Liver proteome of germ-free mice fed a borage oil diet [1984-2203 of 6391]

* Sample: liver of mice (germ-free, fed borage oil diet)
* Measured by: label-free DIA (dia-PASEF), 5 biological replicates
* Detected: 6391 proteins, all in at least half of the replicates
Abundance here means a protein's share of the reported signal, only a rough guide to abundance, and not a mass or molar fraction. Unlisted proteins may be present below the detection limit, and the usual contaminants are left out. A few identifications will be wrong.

| gene | protein id | abundance (ppm) |
| --- | --- | --- |
| Nhlrc2 | Q8BZW8 | 36 |
| Xpnpep3 | B7ZMP1 | 36 |
| Degs1 | O09005 | 36 |
| Ganc | Q8BVW0 | 36 |
| Ubp1 | Q811S7 | 36 |
| Ddx19a | Q61655 | 36 |
| Naa10 | Q9QY36 | 36 |
| Tln2 | Q71LX4 | 36 |
| Sec16b | Q91XT4 | 36 |
| Pgam5 | Q8BX10 | 36 |
| Lancl1 | O89112 | 36 |
| C8a | Q8K182 | 35 |
| Ciapin1 | Q8WTY4 | 35 |
| Fam98b | Q80VD1 | 35 |
| Cfb | P04186 | 35 |
| Rnf114 | Q9ET26 | 35 |
| Palld | Q9ET54 | 35 |
| Eef1e1 | Q9D1M4 | 35 |
| Immp2l | Q8BPT6 | 35 |
| Cobll1 | Q3UMF0 | 35 |
| Eif4g2 | Q62448 | 35 |
| Snx3 | O70492 | 35 |
| Arpc5 | Q9CPW4 | 35 |
| Vac14 | Q80WQ2 | 35 |
| Ndufb1 | P0DN34 | 35 |
| Ptcd3 | Q14C51 | 35 |
| Prkaa2 | Q8BRK8 | 35 |
| Mrpl37 | Q921S7 | 35 |
| Pabpn1 | Q8CCS6 | 35 |
| Mprip | P97434 | 35 |
| Nae1 | Q8VBW6 | 35 |
| Ppcs | Q8VDG5 | 35 |
| Nudt2 | P56380 | 35 |
| Mta2 | Q9R190 | 35 |
| Oxnad1 | Q8VE38 | 35 |
| Pigr | O70570 | 35 |
| Nucb2 | P81117 | 35 |
| Cyp2c55 | Q9D816 | 34 |
| Aip | O08915 | 34 |
| Tefm | Q5SSK3 | 34 |
| Rpl39 | P62892 | 34 |
| Mrps12 | O35680 | 34 |
| Dnajb1 | Q9QYJ3 | 34 |
| Faf2 | Q3TDN2 | 34 |
| Nub1 | P54729 | 34 |
| Pelo | Q80X73 | 34 |
| Pitpna | P53810 | 34 |
| Bzw1 | Q9CQC6 | 34 |
| Igkv12-41 | P01635 | 34 |
| Rbpms | Q9WVB0 | 34 |
| Sbds | P70122 | 34 |
| Ppp6r3 | Q922D4 | 34 |
| Ighg1 | P01868 | 34 |
| Pex1 | Q5BL07 | 34 |
| Erbin | Q80TH2 | 34 |
| Rabl6 | Q5U3K5 | 34 |
| Asgr2 | P24721 | 34 |
| Hspb8 | Q9JK92 | 34 |
| F9 | P16294 | 34 |
| Nsrp1 | Q5NCR9 | 34 |
| Clcc1 | Q99LI2 | 34 |
| Dnajc7 | Q9QYI3 | 34 |
| Capn1 | O35350 | 34 |
| Cops5 | O35864 | 34 |
| Stk24 | Q99KH8 | 34 |
| Map2k1 | P31938 | 34 |
| Fcho2 | Q3UQN2 | 34 |
| Ecpas | Q6PDI5 | 34 |
| Nubpl | Q9CWD8 | 34 |
| Csnk2b | P67871 | 34 |
| Ctnnb1 | Q02248 | 34 |
| Iba57 | Q8CAK1 | 34 |
| Tbce | Q8CIV8 | 34 |
| Nags | Q8R4H7 | 34 |
| Fmr1 | P35922 | 34 |
| Ttll12 | Q3UDE2 | 34 |
| Maip1 | Q8BHE8 | 34 |
| Snx6 | Q6P8X1 | 34 |
| Coq3 | Q8BMS4 | 33 |
| Lsm4 | Q9QXA5 | 33 |
| Atp2a2 | O55143 | 33 |
| Chmp1b1 | Q99LU0 | 33 |
| Mtus1 | Q5HZI1 | 33 |
| Lpgat1 | Q91YX5 | 33 |
| Usp24 | B1AY13 | 33 |
| Ppp6c | Q9CQR6 | 33 |
| Dctn1 | O08788 | 33 |
| Ccdc124 | Q9D8X2 | 33 |
| Macf1 | Q9QXZ0 | 33 |
| Cdc5l | Q6A068 | 33 |
| Mtdh | Q80WJ7 | 33 |
| Tbl2 | Q9R099 | 33 |
| Fn3k | Q9ER35 | 33 |
| Sh3glb1 | Q9JK48 | 33 |
| Sorbs3 | Q9R1Z8 | 33 |
| Dnajc8 | Q6NZB0 | 33 |
| Zfyve1 | Q810J8 | 33 |
| Nmral1 | Q8K2T1 | 33 |
| Eny2 | Q9JIX0 | 33 |
| Nat2 | P50295 | 33 |
| Sf3b3 | Q921M3 | 33 |
| Mrpl55 | Q9CZ83 | 33 |
| Tmsb4x | P20065 | 33 |
| Atp1b3 | P97370 | 33 |
| Coa7 | Q921H9 | 33 |
| Ggct | Q9D7X8 | 33 |
| Nup214 | Q80U93 | 33 |
| Ndrg1 | Q62433 | 33 |
| Otud6b | Q8K2H2 | 33 |
| Lyn | P25911 | 33 |
| Reep6 | Q9JM62 | 33 |
| Tsg101 | Q61187 | 32 |
| C8g | Q8VCG4 | 32 |
| Ablim3 | Q69ZX8 | 32 |
| Snx9 | Q91VH2 | 32 |
| Sap18 | O55128 | 32 |
| Mtfp1 | Q9CRB8 | 32 |
| Thrap3 | Q569Z6 | 32 |
| Eipr1 | Q8K0G5 | 32 |
| Ncoa5 | Q91W39 | 32 |
| Vps36 | Q91XD6 | 32 |
| Smarcc2 | Q6PDG5 | 32 |
| Mia2 | Q91ZV0 | 32 |
| Syne1 | Q6ZWR6 | 32 |
| Tjp2 | Q9Z0U1 | 32 |
| Rabggta | Q9JHK4 | 32 |
| Acmsd | Q8R519 | 32 |
| Pxn | Q8VI36 | 32 |
| Rbks | Q8R1Q9 | 32 |
| Mrps21 | P58059 | 32 |
| Tnpo3 | Q6P2B1 | 32 |
| Mrpl13 | Q9D1P0 | 32 |
| Sdr39u1 | Q5M8N4 | 32 |
| Ptpn6 | P29351 | 32 |
| Stxbp2 | Q64324 | 32 |
| Pspc1 | Q8R326 | 32 |
| Strn | O55106 | 32 |
| Zbtb8os | Q505B7 | 32 |
| Relch | Q148V7 | 32 |
| Fkbp5 | Q64378 | 32 |
| Clint1 | Q99KN9 | 32 |
| Prkaca | P05132 | 32 |
| Ccar1 | Q8CH18 | 32 |
| Usp19 | Q3UJD6 | 32 |
| Erc1 | Q99MI1 | 31 |
| Serpina10 | Q8R121 | 31 |
| Klc4 | Q9DBS5 | 31 |
| Zdhhc5 | Q8VDZ4 | 31 |
| Ero1a | Q8R180 | 31 |
| Hsd17b6 | Q9R092 | 31 |
| Dctn5 | Q9QZB9 | 31 |
| Prxl2a | Q9CYH2 | 31 |
| Commd9 | Q8K2Q0 | 31 |
| Comtd1 | Q8BIG7 | 31 |
| Pxmp4 | Q9JJW0 | 31 |
| Tnks1bp1 | P58871 | 31 |
| Colgalt1 | Q8K297 | 31 |
| H2-K1 | P01901 | 31 |
| Mif4gd | Q3UBZ5 | 31 |
| Dhcr24 | Q8VCH6 | 31 |
| Capn2 | O08529 | 31 |
| Tatdn1 | Q6P8M1 | 31 |
| Fth1 | P09528 | 31 |
| Phf5a | P83870 | 31 |
| Tigar | Q8BZA9 | 31 |
| Xpo1 | Q6P5F9 | 31 |
| Ldah | Q8BVA5 | 31 |
| Plbd1 | Q8VCI0 | 31 |
| Smarcc1 | P97496 | 31 |
| H1-4 | P43274 | 31 |
| Grb14 | Q9JLM9 | 31 |
| Mtif2 | Q91YJ5 | 30 |
| Srsf9 | Q9D0B0 | 30 |
| Gba1 | P17439 | 30 |
| Scyl2 | Q8CFE4 | 30 |
| Trappc4 | Q9ES56 | 30 |
| Amdhd2 | Q8JZV7 | 30 |
| Rela | Q04207 | 30 |
| Adap2 | Q8R2V5 | 30 |
| Stat1 | P42225 | 30 |
| Sirt2 | Q8VDQ8 | 30 |
| Hnrnpa0 | Q9CX86 | 30 |
| Snrnp40 | Q6PE01 | 30 |
| Ppp5c | Q60676 | 30 |
| Golga2 | Q921M4 | 30 |
| Mrps5 | Q99N87 | 30 |
| Erlin2 | Q8BFZ9 | 30 |
| Enpp4 | Q8BTJ4 | 30 |
| H2-Q10 | P01898 | 30 |
| Ube2v2 | Q9D2M8 | 30 |
| Slc25a42 | Q8R0Y8 | 30 |
| Parl | Q5XJY4 | 30 |
| Ehd2 | Q8BH64 | 30 |
| Cyp4f14 | Q9EP75 | 30 |
| Epn1 | Q80VP1 | 30 |
| Ist1 | Q9CX00 | 30 |
| Pdcd2l | Q8C5N5 | 30 |
| Gipc1 | Q9Z0G0 | 30 |
| Cradd | O88843 | 30 |
| Cyp7b1 | Q60991 | 30 |
| Mdp1 | Q9D967 | 30 |
| Cyp4a12a | Q91WL5 | 30 |
| Stx12 | Q9ER00 | 30 |
| Ptpmt1 | Q66GT5 | 30 |
| Mocs3 | A2BDX3 | 30 |
| Tial1 | P70318 | 30 |
| Pcmt1 | P23506 | 30 |
| Sacm1l | Q9EP69 | 30 |
| Mrpl43 | Q99N89 | 30 |
| Gsdmd | Q9D8T2 | 30 |
| Serping1 | P97290 | 30 |
| Rbm19 | Q8R3C6 | 29 |
| Dpm1 | O70152 | 29 |
| S100a6 | P14069 | 29 |
| Ap3m1 | Q9JKC8 | 29 |
| Tmed4 | Q8R1V4 | 29 |
| Steap4 | Q923B6 | 29 |
| Rai14 | Q9EP71 | 29 |
| Nmnat1 | Q9EPA7 | 29 |
| Lrrc40 | Q9CRC8 | 29 |